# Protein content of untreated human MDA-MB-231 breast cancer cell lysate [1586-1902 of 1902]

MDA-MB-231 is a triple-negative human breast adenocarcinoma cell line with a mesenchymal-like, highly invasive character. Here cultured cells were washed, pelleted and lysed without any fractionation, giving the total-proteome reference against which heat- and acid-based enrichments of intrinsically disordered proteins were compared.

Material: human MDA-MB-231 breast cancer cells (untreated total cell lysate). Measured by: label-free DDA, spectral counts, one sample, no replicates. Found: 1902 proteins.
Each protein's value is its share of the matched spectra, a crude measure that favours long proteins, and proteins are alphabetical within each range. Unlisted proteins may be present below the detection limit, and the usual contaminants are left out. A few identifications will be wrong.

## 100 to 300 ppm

| Gene name | Name |
| --- | --- |
| AAAS | Aladin |
| ABCD3 | ATP-binding cassette sub-family D member 3 |
| ABCF2 | ATP-binding cassette sub-family F member 2 |
| ABHD10 | Palmitoyl-protein thioesterase ABHD10, mitochondrial |
| ABI1 | Abl interactor 1 |
| ABRACL | Costars family protein ABRACL |
| ACAA1 | 3-ketoacyl-CoA thiolase, peroxisomal |
| ALDH16A1 | Aldehyde dehydrogenase family 16 member A1 |
| ALDH1B1 | Aldehyde dehydrogenase X, mitochondrial |
| ALDH3A2 | Aldehyde dehydrogenase family 3 member A2 |
| APOBEC3C | DNA dC->dU-editing enzyme APOBEC-3C |
| ARHGAP18 | Rho GTPase-activating protein 18 |
| ARHGAP29 | Rho GTPase-activating protein 29 |
| ARL3 | ADP-ribosylation factor-like protein 3 |
| ARL6IP1 | ADP-ribosylation factor-like protein 6-interacting protein 1 |
| ARL6IP5 | PRA1 family protein 3 |
| ARL8B | ADP-ribosylation factor-like protein 8B |
| ARMCX3 | Armadillo repeat-containing X-linked protein 3 |
| ASNS | Asparagine synthetase [glutamine-hydrolyzing] |
| ATP2B1 | Plasma membrane calcium-transporting ATPase 1 |
| ATP6V1E1 | V-type proton ATPase subunit E 1 |
| ATP6V1H | V-type proton ATPase subunit H |
| BABAM2 | BRISC and BRCA1-A complex member 2 |
| BANF1 | Barrier-to-autointegration factor |
| BCAT2 | Branched-chain-amino-acid aminotransferase, mitochondrial |
| BOLA2 | BolA-like protein 2 |
| BOP1 | Ribosome biogenesis protein BOP1 |
| BROX | BRO1 domain-containing protein BROX |
| BTF3L4 | Transcription factor BTF3 homolog 4 |
| CAMK2D | Calcium/calmodulin-dependent protein kinase type II subunit delta |
| CAP2 | Adenylyl cyclase-associated protein 2 |
| CCAR1 | Cell division cycle and apoptosis regulator protein 1 |
| CCDC6 | Coiled-coil domain-containing protein 6 |
| CCDC86 | Coiled-coil domain-containing protein 86 |
| CD58 | Lymphocyte function-associated antigen 3 |
| CDC73 | Parafibromin |
| CDK2 | Cyclin-dependent kinase 2 |
| CDKN2AIP | CDKN2A-interacting protein |
| CFDP1 | Craniofacial development protein 1 |
| CFL2 | Cofilin-2 |
| CGGBP1 | CGG triplet repeat-binding protein 1 |
| CHMP1A | Charged multivesicular body protein 1a |
| CHTOP | Chromatin target of PRMT1 protein |
| CMBL | Carboxymethylenebutenolidase homolog |
| CNPY2 | Protein canopy homolog 2 |
| COA3 | Cytochrome c oxidase assembly factor 3 homolog, mitochondrial |
| COMT | Catechol O-methyltransferase |
| COPS5 | COP9 signalosome complex subunit 5 |
| COPS7A | COP9 signalosome complex subunit 7a |
| COX5B | Cytochrome c oxidase subunit 5B, mitochondrial |
| COX6B1 | Cytochrome c oxidase subunit 6B1 |
| CPPED1 | Serine/threonine-protein phosphatase CPPED1 |
| CSK | Tyrosine-protein kinase CSK |
| CST3 | Cystatin-C |
| CTBP2 | C-terminal-binding protein 2 |
| CTSC | Dipeptidyl peptidase 1 |
| CUTA | Protein CutA |
| DBI | Acyl-CoA-binding protein |
| DBT | Lipoamide acyltransferase component of branched-chain alpha-keto acid dehydrogenase complex, mitochondrial |
| DCTD | Deoxycytidylate deaminase |
| DCTN3 | Dynactin subunit 3 |
| DCUN1D1 | DCN1-like protein 1 |
| DDX24 | ATP-dependent RNA helicase DDX24 |
| DERA | Deoxyribose-phosphate aldolase |
| DHCR7 | 7-dehydrocholesterol reductase |
| DHPS | Deoxyhypusine synthase |
| DNAJB6 | DnaJ homolog subfamily B member 6 |
| DNAJC8 | DnaJ homolog subfamily C member 8 |
| DPY30 | Protein dpy-30 homolog |
| DSG2 | Desmoglein-2 |
| DST | Dystonin |
| DYNLT1 | Dynein light chain Tctex-type 1 |
| EBNA1BP2 | Probable rRNA-processing protein EBP2 |
| ECHDC1 | Ethylmalonyl-CoA decarboxylase |
| ECI1 | Enoyl-CoA delta isomerase 1, mitochondrial |
| ECI2 | Enoyl-CoA delta isomerase 2 |
| EEF1A2 | Elongation factor 1-alpha 2 |
| EIF2B4 | Translation initiation factor eIF2B subunit delta |
| EIF4E | Eukaryotic translation initiation factor 4E |
| ELOVL1 | Very long chain fatty acid elongase 1 |
| ENSA | Alpha-endosulfine |
| EWSR1 | RNA-binding protein EWS |
| FADD | FAS-associated death domain protein |
| FADS2 | Acyl-CoA 6-desaturase |
| FAF1 | FAS-associated factor 1 |
| FAH | Fumarylacetoacetase |
| FAM107B | Protein FAM107B |
| FAM98B | Protein FAM98B |
| FAU | Ubiquitin-like FUBI-ribosomal protein eS30 fusion protein |
| FHOD1 | FH1/FH2 domain-containing protein 1 |
| FIP1L1 | Pre-mRNA 3'-end-processing factor FIP1 |
| FIS1 | Mitochondrial fission 1 protein |
| FKBP1A | Peptidyl-prolyl cis-trans isomerase FKBP1A |
| FKBP2 | Peptidyl-prolyl cis-trans isomerase FKBP2 |
| FTH1 | Ferritin heavy chain |
| FUT8 | Alpha-(1,6)-fucosyltransferase |
| GAMT | Guanidinoacetate N-methyltransferase |
| GAR1 | H/ACA ribonucleoprotein complex subunit 1 |
| GATAD2B | Transcriptional repressor p66-beta |
| GBP2 | Guanylate-binding protein 2 |
| GEMIN5 | Gem-associated protein 5 |
| GFUS | GDP-L-fucose synthase |
| GGCT | Gamma-glutamylcyclotransferase |
| GIGYF2 | GRB10-interacting GYF protein 2 |
| GMPPB | Mannose-1-phosphate guanylyltransferase catalytic subunit beta |
| GNAI3 | Guanine nucleotide-binding protein G(i) subunit alpha-3 |
| GNG12 | Guanine nucleotide-binding protein G(I)/G(S)/G(O) subunit gamma-12 |
| GOLT1B | Vesicle transport protein GOT1B |
| GPRC5A | Retinoic acid-induced protein 3 |
| GPX1 | Glutathione peroxidase 1 |
| GSTK1 | Glutathione S-transferase kappa 1 |
| GSTT2B | Glutathione S-transferase theta-2B |
| GSTZ1 | Maleylacetoacetate isomerase |
| GTF2F2 | General transcription factor IIF subunit 2 |
| H2AZ1 | Histone H2A.Z |
| H6PD | GDH/6PGL endoplasmic bifunctional protein |
| HINT2 | Adenosine 5'-monophosphoramidase HINT2 |
| HLA-DRB1 | HLA class II histocompatibility antigen, DRB1 beta chain |
| HMGA2 | High mobility group protein HMGI-C |
| ICAM1 | Intercellular adhesion molecule 1 |
| IFI35 | Interferon-induced 35 kDa protein |
| IGF2BP2 | Insulin-like growth factor 2 mRNA-binding protein 2 |
| IL18 | Interleukin-18 |
| ILKAP | Integrin-linked kinase-associated serine/threonine phosphatase 2C |
| IRF2BPL | Probable E3 ubiquitin-protein ligase IRF2BPL |
| IRGQ | Immunity-related GTPase family Q protein |
| ISG15 | Ubiquitin-like protein ISG15 |
| ITGA5 | Integrin alpha-5 |
| JPT1 | Jupiter microtubule associated homolog 1 |
| KDM1A | Lysine-specific histone demethylase 1A |
| KIF2C | Kinesin-like protein KIF2C |
| KIFBP | KIF-binding protein |
| KYAT3 | Kynurenine--oxoglutarate transaminase 3 |
| LAMB3 | Laminin subunit beta-3 |
| LAMP2 | Lysosome-associated membrane glycoprotein 2 |
| LAMTOR1 | Ragulator complex protein LAMTOR1 |
| LGALS3 | Galectin-3 |
| LIMCH1 | LIM and calponin homology domains-containing protein 1 |
| LIN7C | Protein lin-7 homolog C |
| LIPA | Lysosomal acid lipase/cholesteryl ester hydrolase |
| LRRC40 | Leucine-rich repeat-containing protein 40 |
| LSM3 | U6 snRNA-associated Sm-like protein LSm3 |
| LSM4 | U6 snRNA-associated Sm-like protein LSm4 |
| LSM6 | U6 snRNA-associated Sm-like protein LSm6 |
| LSM8 | U6 snRNA-associated Sm-like protein LSm8 |
| LUC7L | Putative RNA-binding protein Luc7-like 1 |
| LYPLA1 | Acyl-protein thioesterase 1 |
| MEAK7 | MTOR-associated protein MEAK7 |
| MED20 | Mediator of RNA polymerase II transcription subunit 20 |
| MESD | LRP chaperone MESD |
| MGST1 | Microsomal glutathione S-transferase 1 |
| MGST3 | Glutathione S-transferase 3, mitochondrial |
| MICAL2 | [F-actin]-monooxygenase MICAL2 |
| MMP24OS | Protein MMP24OS |
| MOB1A | MOB kinase activator 1A |
| MRI1 | Methylthioribose-1-phosphate isomerase |
| MRPL16 | Large ribosomal subunit protein uL16m |
| MRPL17 | Large ribosomal subunit protein bL17m |
| MRPL28 | Large ribosomal subunit protein bL28m |
| MRPL39 | Large ribosomal subunit protein mL39 |
| MRPL50 | Large ribosomal subunit protein mL50 |
| MRRF | Ribosome-recycling factor, mitochondrial |
| MSRA | Mitochondrial peptide methionine sulfoxide reductase |
| MTPN | Myotrophin |
| MTX2 | Metaxin-2 |
| MYADM | Myeloid-associated differentiation marker |
| MYG1 | MYG1 exonuclease |
| MYO9B | Unconventional myosin-IXb |
| NAPG | Gamma-soluble NSF attachment protein |
| NCLN | BOS complex subunit NCLN |
| NDUFA13 | NADH dehydrogenase [ubiquinone] 1 alpha subcomplex subunit 13 |
| NDUFAF2 | NADH dehydrogenase [ubiquinone] 1 alpha subcomplex assembly factor 2 |
| NDUFB10 | NADH dehydrogenase [ubiquinone] 1 beta subcomplex subunit 10 |
| NDUFS8 | NADH dehydrogenase [ubiquinone] iron-sulfur protein 8, mitochondrial |
| NDUFV2 | NADH dehydrogenase [ubiquinone] flavoprotein 2, mitochondrial |
| NEB | Nebulin |
| NEDD8 | Ubiquitin-like protein NEDD8 |
| NELFCD | Negative elongation factor C/D |
| NIFK | MKI67 FHA domain-interacting nucleolar phosphoprotein |
| NIT2 | Omega-amidase NIT2 |
| NOSIP | Nitric oxide synthase-interacting protein |
| NUCKS1 | Nuclear ubiquitous casein and cyclin-dependent kinase substrate 1 |
| NUDCD3 | NudC domain-containing protein 3 |
| NUDT3 | Diphosphoinositol polyphosphate phosphohydrolase 1 |
| NUP85 | Nuclear pore complex protein Nup85 |
| NUP98 | Nuclear pore complex protein Nup98-Nup96 |
| OCIAD2 | OCIA domain-containing protein 2 |
| OGA | Protein O-GlcNAcase |
| OSBPL8 | Oxysterol-binding protein-related protein 8 |
| OSGEP | tRNA N6-adenosine threonylcarbamoyltransferase |
| PABPN1 | Polyadenylate-binding protein 2 |
| PAF1 | RNA polymerase II-associated factor 1 homolog |
| PAFAH1B2 | Platelet-activating factor acetylhydrolase IB subunit alpha2 |
| PALLD | Palladin |
| PAPSS2 | Bifunctional 3'-phosphoadenosine 5'-phosphosulfate synthase 2 |
| PARVA | Alpha-parvin |
| PCNP | PEST proteolytic signal-containing nuclear protein |
| PCYT1A | Choline-phosphate cytidylyltransferase A |
| PDCL3 | Phosducin-like protein 3 |
| PFDN6 | Prefoldin subunit 6 |
| PHF5A | PHD finger-like domain-containing protein 5A |
| PKN1 | Serine/threonine-protein kinase N1 |
| PNPO | Pyridoxine-5'-phosphate oxidase |
| PNPT1 | Polyribonucleotide nucleotidyltransferase 1, mitochondrial |
| POLE3 | DNA polymerase epsilon subunit 3 |
| POP1 | Ribonucleases P/MRP protein subunit POP1 |
| PPA2 | Inorganic pyrophosphatase 2, mitochondrial |
| PPAT | Amidophosphoribosyltransferase |
| PPIL4 | Peptidyl-prolyl cis-trans isomerase-like 4 |
| PPP2R5C | Serine/threonine-protein phosphatase 2A 56 kDa regulatory subunit gamma isoform |
| PPP4C | Serine/threonine-protein phosphatase 4 catalytic subunit |
| PPP4R1 | Serine/threonine-protein phosphatase 4 regulatory subunit 1 |
| PPP4R3A | Serine/threonine-protein phosphatase 4 regulatory subunit 3A |
| PRKAG1 | 5'-AMP-activated protein kinase subunit gamma-1 |
| PRNP | Major prion protein |
| PRRC1 | Protein PRRC1 |
| PSME3IP1 | PSME3-interacting protein |
| PSMF1 | Proteasome inhibitor PI31 subunit |
| PSMG1 | Proteasome assembly chaperone 1 |
| PTPN23 | Tyrosine-protein phosphatase non-receptor type 23 |
| PUM3 | Pumilio homolog 3 |
| PWP2 | Periodic tryptophan protein 2 homolog |
| QSOX2 | Sulfhydryl oxidase 2 |
| RAI14 | Ankycorbin |
| RALA | Ras-related protein Ral-A |
| RB1 | Retinoblastoma-associated protein |
| RBM42 | RNA-binding protein 42 |
| RBMS2 | RNA-binding motif, single-stranded-interacting protein 2 |
| RCN2 | Reticulocalbin-2 |
| REEP5 | Receptor expression-enhancing protein 5 |
| RELA | Transcription factor p65 |
| RFTN1 | Raftlin |
| RHEB | GTP-binding protein Rheb |
| RHOC | Rho-related GTP-binding protein RhoC |
| RNPS1 | RNA-binding protein with serine-rich domain 1 |
| RPL31 | Large ribosomal subunit protein eL31 |
| RPL36 | Large ribosomal subunit protein eL36 |
| RPS21 | Small ribosomal subunit protein eS21 |
| RPS28 | Small ribosomal subunit protein eS28 |
| RPS29 | Small ribosomal subunit protein uS14 |
| RRM2 | Ribonucleoside-diphosphate reductase subunit M2 |
| RRS1 | Ribosome biogenesis regulatory protein homolog |
| RTCA | RNA 3'-terminal phosphate cyclase |
| S100A2 | Protein S100-A2 |
| SAMHD1 | Deoxynucleoside triphosphate triphosphohydrolase SAMHD1 |
| SAR1B | Small COPII coat GTPase SAR1B |
| SDF2 | Stromal cell-derived factor 2 |
| SDHB | Succinate dehydrogenase [ubiquinone] iron-sulfur subunit, mitochondrial |
| SEH1L | Nucleoporin SEH1 |
| SEL1L | Protein sel-1 homolog 1 |
| SF3B4 | Splicing factor 3B subunit 4 |
| SH3BGRL3 | SH3 domain-binding glutamic acid-rich-like protein 3 |
| SLAIN2 | SLAIN motif-containing protein 2 |
| SLC25A10 | Mitochondrial dicarboxylate carrier |
| SLC25A4 | ADP/ATP translocase 1 |
| SMAP1 | Stromal membrane-associated protein 1 |
| SNRNP40 | U5 small nuclear ribonucleoprotein 40 kDa protein |
| SNRPC | U1 small nuclear ribonucleoprotein C |
| SNRPD1 | Small nuclear ribonucleoprotein Sm D1 |
| SNRPD3 | Small nuclear ribonucleoprotein Sm D3 |
| SNRPGP15 | Putative small nuclear ribonucleoprotein G-like protein 15 |
| SNTB2 | Beta-2-syntrophin |
| SNX12 | Sorting nexin-12 |
| SOAT1 | Sterol O-acyltransferase 1 |
| SOD1 | Superoxide dismutase [Cu-Zn] |
| SPINT2 | Kunitz-type protease inhibitor 2 |
| SRRM1 | Serine/arginine repetitive matrix protein 1 |
| SRSF11 | Serine/arginine-rich splicing factor 11 |
| STIM1 | Stromal interaction molecule 1 |
| STK38 | Serine/threonine-protein kinase 38 |
| SUCLG1 | Succinate--CoA ligase [ADP/GDP-forming] subunit alpha, mitochondrial |
| SUN2 | SUN domain-containing protein 2 |
| SYMPK | Symplekin |
| SYNGR2 | Synaptogyrin-2 |
| TBL1XR1 | F-box-like/WD repeat-containing protein TBL1XR1 |
| TBL3 | Transducin beta-like protein 3 |
| TCEA1 | Transcription elongation factor A protein 1 |
| THBS1 | Thrombospondin-1 |
| THUMPD1 | THUMP domain-containing protein 1 |
| THYN1 | Thymocyte nuclear protein 1 |
| TIGAR | Fructose-2,6-bisphosphatase TIGAR |
| TLE3 | Transducin-like enhancer protein 3 |
| TMCO1 | Calcium load-activated calcium channel |
| TMED4 | Transmembrane emp24 domain-containing protein 4 |
| TMED7 | Transmembrane emp24 domain-containing protein 7 |
| TMEM263 | Transmembrane protein 263 |
| TMEM30A | Cell cycle control protein 50A |
| TNPO2 | Transportin-2 |
| TOMM20 | Mitochondrial import receptor subunit TOM20 homolog |
| TPP1 | Tripeptidyl-peptidase 1 |
| TRIP12 | E3 ubiquitin-protein ligase TRIP12 |
| TSN | Translin |
| TUBGCP2 | Gamma-tubulin complex component 2 |
| TWF1 | Twinfilin-1 |
| TXNDC12 | Thioredoxin domain-containing protein 12 |
| UACA | Uveal autoantigen with coiled-coil domains and ankyrin repeats |
| UBE2O | (E3-independent) E2 ubiquitin-conjugating enzyme |
| UBE2V2 | Ubiquitin-conjugating enzyme E2 variant 2 |
| UBQLN1 | Ubiquilin-1 |
| UBTF | Nucleolar transcription factor 1 |
| UBXN7 | UBX domain-containing protein 7 |
| UQCRB | Cytochrome b-c1 complex subunit 7 |
| UQCRFS1 | Cytochrome b-c1 complex subunit Rieske, mitochondrial |
| UQCRH | Cytochrome b-c1 complex subunit 6, mitochondrial |
| USP39 | Ubiquitin carboxyl-terminal hydrolase 39 |
| VPS28 | Vacuolar protein sorting-associated protein 28 homolog |
| VPS29 | Vacuolar protein sorting-associated protein 29 |
| WBP11 | WW domain-binding protein 11 |
| WDHD1 | WD repeat and HMG-box DNA-binding protein 1 |
| WDR12 | Ribosome biogenesis protein WDR12 |
| WDR43 | WD repeat-containing protein 43 |
| WDR82 | WD repeat-containing protein 82 |
| YKT6 | Synaptobrevin homolog YKT6 |
| ZC3H14 | Zinc finger CCCH domain-containing protein 14 |
| ZC3H18 | Zinc finger CCCH domain-containing protein 18 |
| ZC3H4 | Zinc finger CCCH domain-containing protein 4 |
| ZNF622 | Cytoplasmic 60S subunit biogenesis factor ZNF622 |